# fliA, RNA polymerase sigma factor FliA, Escherichia coli

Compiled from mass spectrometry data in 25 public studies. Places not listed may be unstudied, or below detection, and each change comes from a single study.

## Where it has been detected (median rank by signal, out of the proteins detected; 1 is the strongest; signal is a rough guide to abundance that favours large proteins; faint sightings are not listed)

cultured cells [no. 840 of 1900 (19 studies, middle half 590 to 1000)]
biofilm [no. 1500 of 2400 (1 study)]

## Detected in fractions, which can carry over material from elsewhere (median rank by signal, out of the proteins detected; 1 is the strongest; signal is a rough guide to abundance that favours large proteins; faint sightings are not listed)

culture medium (Escherichia phage lambda with Escherichia coli) [no. 440 of 1500 (1 study)]

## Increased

fur ryhB double deletion vs wild type, anaerobic growth [Escherichia coli K-12 MG1655 cells grown in MOPS glucose minimal medium]: 3.2× (n=3)
hfq deletion vs wild type [Escherichia coli K-12 MG1655 cells grown in Gutnick minimal medium and nitrogen-starved for 24 h]: 9.9× (n=3)
nitroxoline-resistant mutant M7 vs wild type [Escherichia coli ATCC 25922 grown to early stationary phase in Mueller-Hinton broth]: 2.7× (n=4)
tsp deletion vs wild type [Escherichia coli K-12 MG1655 cells in late stationary phase LB culture]: 1.8× (n=3)

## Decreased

periplasmic hGH production (DsbA signal peptide) vs empty vector [Escherichia coli W3110 Δrha cells carrying a rhamnose-inducible expression vector, grown in LB]: quantified only in empty vector (n=3)
periplasmic hGH production (Hbp signal peptide) vs empty vector [Escherichia coli W3110 Δrha cells carrying a rhamnose-inducible expression vector, grown in LB]: 2× (n=3)
periplasmic hGH production (OmpA signal peptide) vs empty vector [Escherichia coli W3110 Δrha cells carrying a rhamnose-inducible expression vector, grown in LB]: 5.7× (n=3)
periplasmic hGH production (PhoA signal peptide) vs empty vector [Escherichia coli W3110 Δrha cells carrying a rhamnose-inducible expression vector, grown in LB]: quantified only in empty vector (n=3)
sdsR deletion vs wild type [Escherichia coli K-12 MG1655 cells grown in Gutnick minimal medium and nitrogen-starved for 24 h]: 1.3× (n=3)
nitroxoline-resistant mutant M1 vs wild type [Escherichia coli ATCC 25922 grown to early stationary phase in Mueller-Hinton broth]: quantified only in wild type (n=4)
tusA deletion vs wild type [Escherichia coli BW25113 cells grown anaerobically in LB with nitrate]: quantified only in wild type (n=3)
tolC ybjP double deletion vs wild type, exponential phase [Escherichia coli BW25113 cells grown in Mueller Hinton broth, exponential phase]: 16× (n=3)
tolC ybjP double deletion vs wild type, stationary phase [Escherichia coli BW25113 cells grown in Mueller Hinton broth, stationary phase]: 46× (n=3)

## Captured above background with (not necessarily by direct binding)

RpoC-3xFLAG pull-down vs no-FLAG control pull-down [anti-FLAG pull-downs from formaldehyde-crosslinked Escherichia coli MG1655 cultures]: 78× (n=3)